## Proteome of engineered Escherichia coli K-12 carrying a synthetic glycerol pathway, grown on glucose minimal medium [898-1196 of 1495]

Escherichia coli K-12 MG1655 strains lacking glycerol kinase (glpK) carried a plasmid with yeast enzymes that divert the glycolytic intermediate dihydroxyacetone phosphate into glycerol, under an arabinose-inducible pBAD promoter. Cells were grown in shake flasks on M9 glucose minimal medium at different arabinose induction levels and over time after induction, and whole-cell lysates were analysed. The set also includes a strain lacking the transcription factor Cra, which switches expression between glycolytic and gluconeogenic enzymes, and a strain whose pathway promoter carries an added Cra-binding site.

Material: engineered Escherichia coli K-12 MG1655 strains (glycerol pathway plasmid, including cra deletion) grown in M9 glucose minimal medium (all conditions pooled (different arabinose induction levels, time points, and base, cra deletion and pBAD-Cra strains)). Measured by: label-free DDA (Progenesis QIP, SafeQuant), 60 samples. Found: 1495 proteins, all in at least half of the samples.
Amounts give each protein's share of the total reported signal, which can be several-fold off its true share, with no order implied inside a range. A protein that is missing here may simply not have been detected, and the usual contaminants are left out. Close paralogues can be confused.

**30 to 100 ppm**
gene name	description
alaA	Glutamate-pyruvate aminotransferase AlaA
alaC	Glutamate-pyruvate aminotransferase AlaC
asmA	Protein AsmA
cdd	Cytidine deaminase
coaA	Pantothenate kinase
creA	Protein CreA
cstA	Peptide transporter CstA
cusR	Transcriptional regulatory protein CusR
cusS	Sensor histidine kinase CusS
cydC	Glutathione/L-cysteine transport system ATP-binding/permease protein CydC
cysC	Adenylyl-sulfate kinase
dapE	Succinyl-diaminopimelate desuccinylase
dtd	D-aminoacyl-tRNA deacylase
epd	D-erythrose-4-phosphate dehydrogenase
evgA	DNA-binding transcriptional activator EvgA
exuR	Exu regulon transcriptional regulator
fabY	Probable acyltransferase FabY
frdA	Fumarate reductase flavoprotein subunit
fruK	1-phosphofructokinase
gloA	Lactoylglutathione lyase
glpR	Glycerol-3-phosphate regulon repressor
glpX	Fructose-1,6-bisphosphatase 1 class 2
hemE	Uroporphyrinogen decarboxylase
hha	Hemolysin expression-modulating protein Hha
intF	Prophage integrase IntF
lapA	Lipopolysaccharide assembly protein A
lipA	Lipoyl synthase
malF	Maltose/maltodextrin transport system permease protein MalF
mgsA	Methylglyoxal synthase
moaC	Cyclic pyranopterin monophosphate synthase
modE	DNA-binding transcriptional dual regulator ModE
mppA	Periplasmic murein peptide-binding protein MppA
mukF	Chromosome partition protein MukF
murE	UDP-N-acetylmuramoyl-L-alanyl-D-glutamate--2,6-diaminopimelate ligase
murG	UDP-N-acetylglucosamine--N-acetylmuramyl-(pentapeptide) pyrophosphoryl-undecaprenol N-acetylglucosamine transferase
nagD	Ribonucleotide monophosphatase NagD
nagE	PTS system N-acetylglucosamine-specific EIICBA component
nagZ	Beta-hexosaminidase
nrdB	Ribonucleoside-diphosphate reductase 1 subunit beta
oppB	Oligopeptide transport system permease protein OppB
pgpC	Phosphatidylglycerophosphatase C
prfA	Peptide chain release factor RF1
pstB	Phosphate import ATP-binding protein PstB
ptsP	Phosphoenolpyruvate-dependent phosphotransferase system
radA	DNA repair protein RadA
rapZ	RNase adapter protein RapZ
rlmE	Ribosomal RNA large subunit methyltransferase E
rsmB	Ribosomal RNA small subunit methyltransferase B
secE	Protein translocase subunit SecE
selA	L-seryl-tRNA(Sec) selenium transferase
speD	S-adenosylmethionine decarboxylase proenzyme
tas	Protein tas
tcyN	L-cystine transport system ATP-binding protein TcyN
trmA	tRNA/tmRNA (uracil-C(5))-methyltransferase
trmD	tRNA (guanine-N(1)-)-methyltransferase
truD	tRNA pseudouridine synthase D
tsaD	tRNA N6-adenosine threonylcarbamoyltransferase
ugpB	sn-glycerol-3-phosphate-binding periplasmic protein UgpB
uvrB	UvrABC system protein B
wbbK	Putative glycosyltransferase WbbK
wecB	UDP-N-acetylglucosamine 2-epimerase
yafJ	Putative glutamine amidotransferase YafJ
ybbO	Uncharacterized oxidoreductase YbbO
ybhB	UPF0098 protein YbhB
ybhG	UPF0194 membrane protein YbhG
ycaC	Probable hydrolase YcaC
ycgL	Protein YcgL
yciT	Uncharacterized HTH-type transcriptional regulator YciT
yebY	Uncharacterized protein YebY
yfhM	Alpha-2-macroglobulin
ygiC	Putative acid--amine ligase YgiC
yhbY	RNA-binding protein YhbY
yhfA	Protein YhfA
yidR	Uncharacterized protein YidR
yqfB	N(4)-acetylcytidine amidohydrolase
ytfQ	Galactofuranose-binding protein YtfQ
znuA	High-affinity zinc uptake system protein ZnuA

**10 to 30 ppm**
gene	name
acpP	Acyl carrier protein
amiA	N-acetylmuramoyl-L-alanine amidase AmiA
amiB	N-acetylmuramoyl-L-alanine amidase AmiB
araC	Arabinose operon regulatory protein
araE	Arabinose-proton symporter
araG	Arabinose import ATP-binding protein AraG
artP	Arginine transport ATP-binding protein ArtP
baeR	Transcriptional regulatory protein BaeR
bepA	Beta-barrel assembly-enhancing protease
bioA	Adenosylmethionine-8-amino-7-oxononanoate aminotransferase
bioD1	ATP-dependent dethiobiotin synthetase BioD 1
btuE	Thioredoxin/glutathione peroxidase BtuE
chaB	Putative cation transport regulator ChaB
clsA	Cardiolipin synthase A
coaBC	Coenzyme A biosynthesis bifunctional protein CoaBC
cobB	NAD-dependent protein deacylase
cpdB	2',3'-cyclic-nucleotide 2'-phosphodiesterase/3'-nucleotidase
cydD	Glutathione/L-cysteine transport system ATP-binding/permease protein CydD
cysG	Siroheme synthase
cysQ	3'(2'),5'-bisphosphate nucleotidase CysQ
dacB	D-alanyl-D-alanine carboxypeptidase DacB
dadA	D-amino acid dehydrogenase
dadX	Alanine racemase, catabolic
dcm	DNA-cytosine methyltransferase
dcrB	Inner membrane lipoprotein DcrB
dcuA	C4-dicarboxylate transporter DcuA
degS	Serine endoprotease DegS
deoR	Deoxyribose operon repressor
dgkA	Diacylglycerol kinase
dicA	HTH-type transcriptional regulator DicA
dkgB	Methylglyoxal reductase DkgB
dnaE	DNA polymerase III subunit alpha
dnaX	DNA polymerase III subunit tau
dppB	Dipeptide transport system permease protein DppB
dppC	Dipeptide transport system permease protein DppC
dsbB	Disulfide bond formation protein B
dsbD	Thiol:disulfide interchange protein DsbD
dsbG	Thiol:disulfide interchange protein DsbG
dusA	tRNA-dihydrouridine(20/20a) synthase
dut	Deoxyuridine 5'-triphosphate nucleotidohydrolase
elaB	Protein ElaB
emtA	Endo-type membrane-bound lytic murein transglycosylase A
entC	Isochorismate synthase EntC
entE	Enterobactin synthase component E
entF	Enterobactin synthase component F
erfK	Probable L,D-transpeptidase ErfK/SrfK
fabR	HTH-type transcriptional repressor FabR
fadB	Fatty acid oxidation complex subunit alpha
fadR	Fatty acid metabolism regulator protein
fldA	Flavodoxin 1
fpr	Flavodoxin/ferredoxin--NADP reductase
ftsI	Peptidoglycan D,D-transpeptidase FtsI
ftsK	DNA translocase FtsK
ftsP	Cell division protein FtsP
galK	Galactokinase
glaH	Glutarate 2-hydroxylase
glgB	1,4-alpha-glucan branching enzyme GlgB
glnE	Bifunctional glutamine synthetase adenylyltransferase/adenylyl-removing enzyme
glnL	Sensory histidine kinase/phosphatase NtrB
gloB	Hydroxyacylglutathione hydrolase GloB
gppA	Guanosine-5'-triphosphate,3'-diphosphate pyrophosphatase
gsk	Guanosine-inosine kinase
gstA	Glutathione S-transferase GstA
hdeA	Acid stress chaperone HdeA
hemG	Protoporphyrinogen IX dehydrogenase [quinone]
hemN	Oxygen-independent coproporphyrinogen III oxidase
hmp	Flavohemoprotein
hscB	Co-chaperone protein HscB
hsdS	Type I restriction enzyme EcoKI specificity subunit
hslO	33 kDa chaperonin
hxpB	Hexitol phosphatase B
iadA	Isoaspartyl dipeptidase
ibaG	Acid stress protein IbaG
livM	High-affinity branched-chain amino acid transport system permease protein LivM
lolC	Lipoprotein-releasing system transmembrane protein LolC
lplA	Lipoate-protein ligase A
lptC	Lipopolysaccharide export system protein LptC
lptF	Lipopolysaccharide export system permease protein LptF
luxS	S-ribosylhomocysteine lyase
lysU	Lysine--tRNA ligase, heat inducible
malK	Maltose/maltodextrin import ATP-binding protein MalK
malQ	4-alpha-glucanotransferase
malT	HTH-type transcriptional regulator MalT
malZ	Maltodextrin glucosidase
mdoH	Glucans biosynthesis glucosyltransferase H
metI	D-methionine transport system permease protein MetI
mltB	Membrane-bound lytic murein transglycosylase B
mntR	Transcriptional regulator MntR
moaE	Molybdopterin synthase catalytic subunit
mprA	Transcriptional repressor MprA
mrr	Type IV methyl-directed restriction enzyme EcoKMrr
mscK	Mechanosensitive channel MscK
mscM	Miniconductance mechanosensitive channel MscM
mukE	Chromosome partition protein MukE
murB	UDP-N-acetylenolpyruvoylglucosamine reductase
mutS	DNA mismatch repair protein MutS
nadB	L-aspartate oxidase
nadR	Trifunctional NAD biosynthesis/regulator protein NadR
nanR	HTH-type transcriptional repressor NanR
nemA	N-ethylmaleimide reductase
nfuA	Fe/S biogenesis protein NfuA
nlpE	Lipoprotein NlpE
nsrR	HTH-type transcriptional repressor NsrR
nuoE	NADH-quinone oxidoreductase subunit E
nupC	Nucleoside permease NupC
oppC	Oligopeptide transport system permease protein OppC
patA	Putrescine aminotransferase
pcm	Protein-L-isoaspartate O-methyltransferase
phoU	Phosphate-specific transport system accessory protein PhoU
pldA	Phospholipase A1
plsX	Phosphate acyltransferase
pncC	Nicotinamide-nucleotide amidohydrolase PncC
potG	Putrescine transport ATP-binding protein PotG
ppa	Inorganic pyrophosphatase
ppnN	Pyrimidine/purine nucleotide 5'-monophosphate nucleosidase
ppx	Exopolyphosphatase
pqiB	Intermembrane transport protein PqiB
prmB	Ribosomal protein uL3 glutamine methyltransferase
proC	Pyrroline-5-carboxylate reductase
psiF	Phosphate starvation-inducible protein PsiF
ptrA	Protease 3
putP	Sodium/proline symporter
puuC	NADP/NAD-dependent aldehyde dehydrogenase PuuC
queC	7-cyano-7-deazaguanine synthase
queD	6-carboxy-5,6,7,8-tetrahydropterin synthase
queE	7-carboxy-7-deazaguanine synthase
queF	NADPH-dependent 7-cyano-7-deazaguanine reductase
ratB	UPF0125 protein RatB
rbsA	Ribose import ATP-binding protein RbsA
rbsK	Ribokinase
rcnB	Nickel/cobalt homeostasis protein RcnB
rcsD	Phosphotransferase RcsD
rhlE	ATP-dependent RNA helicase RhlE
ribF	Bifunctional riboflavin kinase/FMN adenylyltransferase
ridA	2-iminobutanoate/2-iminopropanoate deaminase
rimJ	[Ribosomal protein uS5]-alanine N-acetyltransferase
rimP	Ribosome maturation factor RimP
rlmB	23S rRNA (guanosine-2'-O-)-methyltransferase RlmB
rlmF	Ribosomal RNA large subunit methyltransferase F
rlmJ	Ribosomal RNA large subunit methyltransferase J
rlpA	Endolytic peptidoglycan transglycosylase RlpA
rna	Ribonuclease I
rnpA	Ribonuclease P protein component
rraA	Regulator of ribonuclease activity A
rseB	Sigma-E factor regulatory protein RseB
rsgA	Small ribosomal subunit biogenesis GTPase RsgA
rsmE	Ribosomal RNA small subunit methyltransferase E
ruvB	Holliday junction branch migration complex subunit RuvB
sdhD	Succinate dehydrogenase hydrophobic membrane anchor subunit
serB	Phosphoserine phosphatase
slmA	Nucleoid occlusion factor SlmA
smrB	Ribosome rescue factor SmrB
speB	Agmatinase
spoT	Bifunctional (p)ppGpp synthase/hydrolase SpoT
spy	Periplasmic chaperone Spy
sufB	Iron-sulfur cluster assembly protein SufB
sufD	Iron-sulfur cluster assembly protein SufD
tamB	Translocation and assembly module subunit TamB
tdh	L-threonine 3-dehydrogenase
tdk	Thymidine kinase
tesB	Acyl-CoA thioesterase 2
tolR	Tol-Pal system protein TolR
tonB	Protein TonB
tsaB	tRNA threonylcarbamoyladenosine biosynthesis protein TsaB
tyrR	HTH-type transcriptional regulatory protein TyrR
ubiF	3-demethoxyubiquinol 3-hydroxylase
ubiI	2-octaprenylphenol hydroxylase
ugpQ	Glycerophosphodiester phosphodiesterase, cytoplasmic
ung	Uracil-DNA glycosylase
uvrC	UvrABC system protein C
waaA	3-deoxy-D-manno-octulosonic acid transferase
waaG	Lipopolysaccharide glucosyltransferase WaaG
wecC	UDP-N-acetyl-D-mannosamine dehydrogenase
wecE	dTDP-4-amino-4,6-dideoxygalactose transaminase
yadG	Uncharacterized ABC transporter ATP-binding protein YadG
yafK	Putative L,D-transpeptidase YafK
yafV	Omega-amidase YafV
yaiL	Uncharacterized protein YaiL
yajD	Putative HNH nuclease YajD
ybiV	Sugar phosphatase YbiV
ybjX	Uncharacterized protein YbjX
ycaO	Ribosomal protein S12 methylthiotransferase accessory factor YcaO
ycbB	Probable L,D-transpeptidase YcbB
ycbZ	Putative Lon protease homolog
yccF	Inner membrane protein YccF
yccU	Uncharacterized protein YccU
yceD	Large ribosomal RNA subunit accumulation protein YceD
yceM	Putative oxidoreductase YceM
ycjF	UPF0283 membrane protein YcjF
ycjX	Ras-like GTPase YcjX
yddE	Uncharacterized isomerase YddE
ydhQ	Protein YdhQ
yeaY	Uncharacterized lipoprotein YeaY
yebE	Inner membrane protein YebE
yehZ	Glycine betaine-binding protein YehZ
yejM	Inner membrane protein YejM
yfcD	Uncharacterized Nudix hydrolase YfcD
yfcH	Epimerase family protein YfcH
yfeY	Uncharacterized protein YfeY
yfgD	Uncharacterized protein YfgD
yfgM	Ancillary SecYEG translocon subunit
ygeR	Uncharacterized lipoprotein YgeR
yghA	Uncharacterized oxidoreductase YghA
ygiW	Protein YgiW
yhaJ	Probable HTH-type transcriptional regulator YhaJ
yhbO	Protein/nucleic acid deglycase 2
yheO	Uncharacterized protein YheO
yhjD	Inner membrane protein YhjD
yibF	Uncharacterized GST-like protein YibF
yibT	Uncharacterized protein YibT
yidA	Sugar phosphatase YidA
yigA	Uncharacterized protein YigA
yigI	Medium/long-chain acyl-CoA thioesterase YigI
yjgR	Uncharacterized protein YjgR
yjiA	Zinc chaperone YjiA
ypfJ	Uncharacterized protein YpfJ
yqjH	NADPH-dependent ferric-chelate reductase
yqjI	Transcriptional regulator YqjI
ytfB	Cell division protein YtfB
ytfP	Gamma-glutamylcyclotransferase family protein YtfP
zapD	Cell division protein ZapD
zapE	Cell division protein ZapE